**Homo sapiens U3 small nucleolar RNA-interacting protein 2 (RRP9) [O43818] (entries 1 to 262 of 786)**

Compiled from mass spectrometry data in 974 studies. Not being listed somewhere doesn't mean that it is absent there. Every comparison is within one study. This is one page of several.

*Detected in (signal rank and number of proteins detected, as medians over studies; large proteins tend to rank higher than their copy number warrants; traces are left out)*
• KCNR cells; no. 370 of 8700 (1 study)
• metastatic pancreatic ductal adenocarcinoma tumor; no. 380 of 7000 (1 study)
• MAST109 cells; no. 520 of 8700 (1 study)
• Mast97 cells; no. 560 of 8700 (1 study)
• PSN1 cells; no. 680 of 8900 (1 study)
• imBMEP-A cells; no. 460 of 3500 (1 study)
• LUHMES cells; no. 540 of 4700 (2 studies, 290 to 800)
• OV231 cells; no. 670 of 7200 (1 study)
• CHP-212 cells; no. 370 of 1900 (1 study)
• OMM2.5 cells; no. 530 of 3400 (1 study)
• NCI-H23 cells; no. 690 of 5400 (2 studies, 630 to 750)
• SW1463 cells; no. 990 of 8600 (1 study)
• IGROV1 cells; no. 800 of 5200 (1 study)
• hematopoietic stem cells; no. 680 of 3500 (1 study)
• hESC-derived organoids; no. 980 of 7200 (1 study)
• cultured cancer cells; no. 1100 of 8300 (1 study)
• trophectoderm-like cells; no. 1100 of 8600 (1 study)
• PEO1 cells; no. 960 of 6300 (1 study)
• VL-17A cells; no. 950 of 6100 (1 study)
• CHME3 cells; no. 770 of 3800 (1 study)
• ES-2 cells; no. 880 of 4800 (1 study)
• Burkitt lymphoma tumor; no. 880 of 4900 (1 study)
• HUVEC-CS cells; no. 990 of 5900 (1 study)
• OMM2.3 cells; no. 740 of 3300 (1 study)
• iPSC-derived cardioids; no. 870 of 4600 (1 study)
• MD55A3 cells; no. 1200 of 7700 (1 study)
• HAP1 cells; no. 1100 of 7000 (12 studies, middle half 840 to 1300)
• OVCAR-3 cells; no. 1300 of 8700 (2 studies, 900 to 1600)
• A549 cells (Homo sapiens with Human adenovirus C serotype 5); no. 1000 of 5600 (1 study)
• RKO cells; no. 980 of 5200 (9 studies, middle half 910 to 1000)
• SK-MEL-2 cells; no. 1100 of 6600 (1 study)
• prostate cancer cells; no. 1200 of 7100 (3 studies, 450 to 1200)
• acute myeloid leukemia cells; no. 900 of 4300 (1 study)
• soleus muscle; no. 1100 of 5800 (1 study)
• PC-3 and PC-3M cells; no. 720 of 2600 (1 study)
• GSC456 glioblastoma stem cells; no. 1200 of 7000 (1 study)
• LS180 cells; no. 1500 of 11000 (1 study)
• BLM cells; no. 1300 of 7700 (1 study)
• CuFi-5 cells; no. 870 of 3700 (1 study)
• MEG-01 cells; no. 1200 of 7300 (2 studies, 1200 to 1300)
• JeKo-1 cells; no. 1100 of 5500 (1 study)
• MDA-MB-435 cells; no. 660 of 2000 (1 study)
• LPS141 cells; no. 1200 of 6600 (1 study)
• JHOC-5 cells; no. 1200 of 6900 (2 studies, 1200 to 1300)
• H1299 cells; no. 1300 of 7300 (3 studies, 910 to 2600)
• Flp-In T-REx 293 cells; no. 1400 of 8300 (1 study)
• HEK293T cells (Homo sapiens with Human immunodeficiency virus 1); no. 450 of 880 (1 study)
• Huh7 cells (Homo sapiens with MERS coronavirus); no. 1300 of 6900 (1 study)
• HT-29 cells; no. 1300 of 7100 (6 studies, 920 to 1700)
• HCT116 cells; no. 1100 of 5100 (34 studies, middle half 960 to 1400)
• MDA-MB-231-LM2 cells; no. 1200 of 5600 (1 study)
• OV81.2 cells; no. 1300 of 7200 (1 study)
• SK-MEL-147 cells; no. 1400 of 8000 (1 study)
• U937 cells; no. 1100 of 5400 (6 studies, 1000 to 1600)
• LP-1 cells; no. 1400 of 8100 (1 study)
• peripheral blood AML blasts; no. 1200 of 5500 (1 study)
• SW480 and SW620 cells; no. 970 of 3700 (1 study)
• neural progenitor cells; no. 1300 of 6500 (4 studies, 930 to 3000)
• SW480 cells; no. 1300 of 6700 (8 studies, middle half 1100 to 1400)
• colon cancer cells; no. 1300 of 6100 (1 study)
• HL-60 cells; no. 1200 of 5400 (5 studies, 520 to 1900)
• intermediate monocytes; no. 1000 of 4100 (1 study)
• CD8+ CAR-T cells; no. 1300 of 6400 (1 study)
• SU.86.86 cells; no. 1400 of 7900 (1 study)
• NCI-H1975 cells; no. 1200 of 5500 (2 studies, 1100 to 1300)
• embryoid bodies; no. 1400 of 7200 (1 study)
• KYSE-270 cells; no. 1500 of 8300 (1 study)
• induced pluripotent stem cells; no. 1400 of 7200 (19 studies, middle half 1100 to 1700)
• KM12SM cells; no. 1400 of 6700 (1 study)
• 143B cells; no. 1100 of 4500 (1 study)
• 293T cells (Homo sapiens with Severe acute respiratory syndrome coronavirus 2); no. 1500 of 7600 (1 study)
• SNU-C5 cells (Homo sapiens with Escherichia coli); no. 1600 of 9100 (1 study)
• colon organoids; no. 1500 of 7500 (1 study)
• MelJuSo cells; no. 1200 of 5000 (2 studies, 830 to 1600)
• Huh7 cells; no. 1500 of 7300 (10 studies, middle half 1300 to 1800)
• breast cell lines; no. 830 of 2300 (1 study)
• U1 cells (Homo sapiens with Human immunodeficiency virus 1); no. 1400 of 6400 (1 study)
• Hs 578T cells; no. 1300 of 5600 (2 studies, 880 to 1700)
• RD cells; no. 1500 of 7700 (2 studies, 1300 to 1800)
• MIA PaCa-2 cells; no. 1300 of 6100 (9 studies, middle half 950 to 1600)
• RH36 cells; no. 1100 of 4300 (1 study)
• NT2 cells; no. 1400 of 6100 (2 studies, 1300 to 1400)
• NT2-D1 cells; no. 1200 of 4800 (1 study)
• SNU-C5 cells; no. 1600 of 8000 (1 study)
• mammary xenograft tumor (Homo sapiens with Mus musculus); no. 1600 of 8100 (1 study)
• LNCaP cells; no. 1200 of 5000 (8 studies, middle half 1200 to 1300)
• 1321N1 cells; no. 1900 of 11000 (1 study)
• DAOY cells; no. 1500 of 7000 (1 study)
• prostate tumor orthograft (Homo sapiens with Mus musculus); no. 980 of 3000 (1 study)
• HCCLM3 cells; no. 1400 of 5800 (1 study)
• KM12L4a cells; no. 1400 of 5600 (1 study)
• LNCaP AI cells; no. 1500 of 6700 (1 study)
• tumor pericytes; no. 1400 of 5600 (1 study)
• T24 cells; no. 1000 of 3000 (3 studies, 780 to 1300)
• NBL-S cells; no. 1100 of 3900 (1 study)
• SW620 cells; no. 1500 of 6500 (5 studies, 1400 to 1700)
• Huh7 cells (Homo sapiens with SARS coronavirus); no. 1500 of 6500 (1 study)
• SK-HEP-1 cells; no. 1100 of 3600 (1 study)
• liver sinusoidal endothelial cells; no. 1500 of 6800 (1 study)
• Panc-1 cells; no. 1500 of 6200 (6 studies, 1200 to 3400)
• CD4+ T cells; no. 1400 of 5200 (4 studies, 440 to 3000)
• KMS-34 cells; no. 1300 of 4700 (1 study)
• HEL cells; no. 1400 of 5500 (1 study)
• N/TERT-1 keratinocytes; no. 1600 of 6900 (1 study)
• peripheral blood leukemia cells; no. 1400 of 5600 (3 studies, 1300 to 1700)
• RS4;11 cells; no. 1400 of 5800 (1 study)
• KBM-7 cells; no. 1600 of 7500 (1 study)
• pancreatic cancer cells; no. 1500 of 6300 (3 studies, 1000 to 1500)
• SK-N-BE(2) cells (Homo sapiens with Human alphaherpesvirus 3); no. 1400 of 5600 (1 study)
• H460 cells; no. 1300 of 4800 (2 studies, 1300 to 1400)
• NIH:OVCAR-3 cells; no. 1300 of 4900 (1 study)
• 451Lu cells; no. 1200 of 4000 (1 study)
• SaOS-2 cells; no. 1400 of 5400 (2 studies, 670 to 2100)
• gastric cancer cell lines; no. 1700 of 7500 (1 study)
• KM12C cells; no. 1600 of 6800 (1 study)
• A549 cells (Homo sapiens with Simian adenovirus Y25 with Severe acute respiratory syndrome coronavirus 2); no. 1500 of 6400 (1 study)
• proximal tubular epithelial cells; no. 1500 of 6400 (1 study)
• HEK293T cells (Homo sapiens with Human immunodeficiency virus 2); no. 550 of 810 (1 study)
• SIG-M5 cells; no. 1500 of 5800 (1 study)
• adipose-derived stem cells; no. 1100 of 3100 (1 study)
• MCF10A cells; no. 1500 of 6300 (7 studies, 1000 to 2200)
• SiHa cells (Homo sapiens with Human papillomavirus type 16); no. 1200 of 3900 (1 study)
• T-ALL cells; no. 1300 of 4800 (2 studies, 980 to 1700)
• UM-UC-3 cells; no. 1300 of 4100 (2 studies, 960 to 1600)
• SUIT-2.028 cells; no. 820 of 1700 (1 study)
• 293T cells; no. 1400 of 5400 (2 studies, 1400 to 1500)
• U-87 MG cells; no. 1700 of 7400 (3 studies, 1300 to 1700)
• C3A cells; no. 1200 of 3400 (1 study)
• MO3.13 cells; no. 980 of 2400 (2 studies, 930 to 1000)
• SNU-423 cells; no. 1600 of 6600 (1 study)
• SK-MEL-28 cells; no. 1700 of 7000 (2 studies, 1200 to 2100)
• circulating osteoprogenitor cells; no. 1100 of 2900 (1 study)
• KM12 cells; no. 1500 of 5500 (2 studies, 1100 to 1800)
• osteosarcoma cells; no. 1700 of 7100 (1 study)
• lymphoma cell lines; no. 1900 of 9100 (1 study)
• HD-MB03 cells; no. 1300 of 4300 (2 studies, 780 to 1900)
• PLB-985 cells; no. 1600 of 5900 (1 study)
• OVSAHO cells; no. 1400 of 5000 (1 study)
• OCI-AML2 cells; no. 1500 of 5200 (2 studies, 910 to 2000)
• PC-3 cells; no. 1600 of 6400 (9 studies, middle half 1400 to 1900)
• mobilized peripheral blood CD34+ cells; no. 1900 of 8300 (1 study)
• KG-1 cells; no. 1600 of 6000 (1 study)
• HSC-6 cells; no. 1200 of 3200 (1 study)
• AML blasts; no. 1500 of 5800 (2 studies, 1300 to 1800)
• EA.hy926 cells; no. 1800 of 7900 (2 studies, 1400 to 2200)
• CD34+ hematopoietic stem/progenitor cells; no. 1700 of 7000 (1 study)
• HEL92.1.7 cells; no. 1600 of 5800 (1 study)
• RC-K8 cells; no. 1800 of 7800 (1 study)
• BE(2)-C cells; no. 1500 of 5400 (2 studies, 1300 to 1700)
• choroid plexus organoids; no. 1600 of 6300 (1 study)
• limbal epithelial stem cells; no. 1300 of 4100 (1 study)
• brain endothelial cells; no. 1900 of 8500 (1 study)
• HMC3 cells; no. 1900 of 8100 (2 studies, 1100 to 2600)
• SUM159PT cells; no. 1600 of 5600 (5 studies, 1200 to 2400)
• HPAF-II cells; no. 1500 of 4900 (1 study)
• VCaP cells; no. 1700 of 6300 (2 studies, 1100 to 2200)
• valve interstitial cells; no. 1800 of 7600 (1 study)
• SH-SY5Y cells; no. 1800 of 7500 (13 studies, middle half 1600 to 2300)
• AML cells; no. 1600 of 5800 (4 studies, 1300 to 2700)
• 22Rv1 cells; no. 1600 of 5600 (6 studies, 670 to 1900)
• HaCaT cells; no. 1900 of 8400 (3 studies, 1700 to 2400)
• HFFF2 cells (Homo sapiens with Human betaherpesvirus 5); no. 1700 of 6800 (1 study)
• U2OS cells; no. 1500 of 4800 (20 studies, middle half 1200 to 2200)
• SKM-1 cells; no. 1600 of 6000 (1 study)
• Merkel cell carcinoma xenograft tumor (Homo sapiens with Mus musculus); no. 2200 of 11000 (1 study)
• OE33 cells; no. 1400 of 4600 (2 studies, 1000 to 1900)
• SEM cells; no. 1900 of 8100 (1 study)
• MFM223 and MDA-MB-231 cells; no. 1800 of 6900 (1 study)
• embryonic stem cells; no. 1800 of 7100 (6 studies, 760 to 3400)
• A375 cells; no. 1600 of 5900 (14 studies, middle half 1300 to 2400)
• CHLA-266 cells; no. 1100 of 2700 (1 study)
• aortic endothelial cells; no. 2000 of 8600 (1 study)
• leukemic stem/progenitor cells; no. 1900 of 7800 (1 study)
• 2102Ep cells; no. 1200 of 3200 (1 study)
• OPM-2 cells; no. 1900 of 8100 (1 study)
• iPSC-derived neural cells; no. 2000 of 8300 (1 study)
• SF188 cells; no. 1100 of 2800 (1 study)
• Huh7 cells (Homo sapiens with Severe acute respiratory syndrome coronavirus 2); no. 1700 of 5900 (2 studies, 1500 to 1800)
• D283 Med cells; no. 2100 of 9600 (1 study)
• CaOV3 cells; no. 1500 of 5000 (1 study)
• Huh7 xenograft tumor (Homo sapiens with Mus musculus); no. 1400 of 4400 (1 study)
• pluripotent stem cells; no. 1600 of 5600 (1 study)
• HepG2 cells; no. 1700 of 6000 (20 studies, middle half 1500 to 2100)
• NLF cells; no. 1300 of 3600 (1 study)
• K562 cells; no. 1700 of 6100 (21 studies, middle half 1200 to 2000)
• HMy2.C1R cells; no. 1900 of 7700 (1 study)
• mesenchymal stem cells; no. 1800 of 7200 (2 studies, 1100 to 2600)
• VM-Cub-1 cells; no. 1100 of 2400 (1 study)
• HT-1080 cells; no. 1600 of 5000 (5 studies, 1100 to 1900)
• WPMY-1 cells; no. 1200 of 3100 (1 study)
• NALM-6 cells; no. 2000 of 8100 (1 study)
• TIG-3 cells; no. 1800 of 6700 (1 study)
• AMO-1 cells; no. 1400 of 3900 (2 studies, 1300 to 1500)
• SCaBER cells; no. 1600 of 5400 (1 study)
• HepAD38 cells; no. 1500 of 4400 (1 study)
• A431 cells; no. 1700 of 6200 (4 studies, 770 to 2500)
• CD4+ CAR-T cells; no. 1600 of 5100 (1 study)
• Ishikawa cells; no. 1600 of 5400 (2 studies, 560 to 2700)
• QBI-293 cells; no. 1900 of 7000 (1 study)
• AGS cells; no. 1600 of 5300 (3 studies, 1300 to 2300)
• RPMI-8226 cells; no. 1800 of 6200 (2 studies, 1700 to 1900)
• MDA-MB-231 cells; no. 1500 of 4700 (32 studies, middle half 1200 to 2200)
• HBEC3-KT cells; no. 1500 of 4600 (1 study)
• epithelial cells; no. 1200 of 2900 (1 study)
• HK-2 cells; no. 1500 of 4600 (2 studies, 1500 to 1600)
• OVCAR-8 cells; no. 1800 of 6000 (3 studies, 1300 to 2000)
• 1BR3-hTERT cells; no. 2000 of 7400 (1 study)
• Jurkat cells; no. 1800 of 6500 (15 studies, middle half 1400 to 2200)
• MEL202 R625G-DEG cells; no. 2000 of 7900 (1 study)
• hepatic stellate cells; no. 1800 of 6400 (1 study)
• OCI-AML5 cells; no. 1800 of 5900 (1 study)
• RD cells (Homo sapiens with Enterovirus A71); no. 1200 of 2600 (1 study)
• BJ-5ta cells; no. 1800 of 6400 (1 study)
• liver microtissues; no. 830 of 1300 (1 study)
• medulloblastoma tumor; no. 2100 of 8300 (1 study)
• OCI-AML3 cells; no. 1500 of 4300 (3 studies, 630 to 2000)
• iPS cells; no. 1400 of 3800 (4 studies, 1200 to 1500)
• cardiac endothelial cells; no. 2100 of 8400 (1 study)
• NCI-H660 cells; no. 2300 of 9500 (1 study)
• liver endothelial cells; no. 2100 of 8400 (1 study)
• ERα-CALUX cells; no. 1600 of 4700 (1 study)
• Ewing sarcoma xenograft tumors (Homo sapiens with Mus musculus); no. 1700 of 5600 (1 study)
• A549 cells; no. 1900 of 6400 (25 studies, middle half 1700 to 2200)
• chronic lymphocytic leukemia cells; no. 1400 of 3800 (3 studies, 1000 to 2200)
• H1975 cells; no. 1300 of 3000 (1 study)
• intrahepatic cholangiocarcinoma cell lines; no. 1200 of 2700 (1 study)
• kidney endothelial cells; no. 2200 of 8500 (1 study)
• MOLM-13 cells; no. 1600 of 4800 (4 studies, 780 to 1800)
• giant cell tumor of bone cells; no. 2000 of 7000 (1 study)
• DU145 cells; no. 1900 of 6200 (2 studies, 1100 to 2600)
• iPSC-derived neurons; no. 1900 of 6800 (6 studies, 1100 to 4400)
• EBC-1 cells; no. 2000 of 7100 (1 study)
• iPSC-derived cardiomyocytes; no. 1900 of 6200 (5 studies, 1500 to 3900)
• NCI-H2030 cells; no. 1800 of 5600 (2 studies, 1500 to 2100)
• HaCaT cells (Homo sapiens with Human alphaherpesvirus 1); no. 1800 of 5800 (1 study)
• glioma stem cells; no. 2000 of 7000 (3 studies, 2000 to 2200)
• NCI-H1568 cells; no. 2000 of 7200 (1 study)
• MOLT-4 cells; no. 1800 of 5600 (2 studies, 1300 to 2200)
• Calu-3 cells; no. 2000 of 7400 (2 studies, 2000 to 2100)
• HEK293T cells; no. 1800 of 5500 (40 studies, middle half 1300 to 2100)
• SD-1 cells; no. 1800 of 5700 (1 study)
• NB4 cells; no. 1700 of 4900 (2 studies, 1500 to 1900)
• A549 cells (Homo sapiens with Influenza B virus); no. 1700 of 5300 (1 study)
• MM.1S cells; no. 1800 of 5600 (8 studies, middle half 1200 to 2000)
• A1847 cells; no. 1600 of 4400 (1 study)
• A549 cells (Homo sapiens with Influenza A virus); no. 2000 of 7100 (4 studies, 130 to 2400)
• Flp-In 293 cells; no. 2100 of 7700 (1 study)
• SeAx cells; no. 1400 of 3500 (1 study)
• EGI-1 cells; no. 1800 of 5800 (1 study)
• H4 cells; no. 1700 of 5100 (1 study)
• K029A cells; no. 2000 of 6600 (1 study)
• SK-N-SH cells; no. 1400 of 3300 (1 study)
• skeletal muscle; no. 1700 of 5100 (1 study)
• THP-1 cells; no. 1900 of 5900 (13 studies, middle half 1400 to 2200)
• H441 cells; no. 2100 of 7600 (3 studies, 1200 to 2400)
• HFFF-TERT fibroblasts (Homo sapiens with human cytomegalovirus); no. 2100 of 7300 (1 study)
• MV4-11 cells; no. 2000 of 6300 (6 studies, 1700 to 2300)
• T-REx-293 cells; no. 2100 of 7100 (2 studies, 1900 to 2200)
• MM6 cells; no. 1900 of 5900 (1 study)
• glioblastoma primary cells; no. 1400 of 3200 (1 study)
• lung endothelial cells; no. 2300 of 8500 (1 study)
• Hep3B2.1-7 cells; no. 2000 of 6600 (1 study)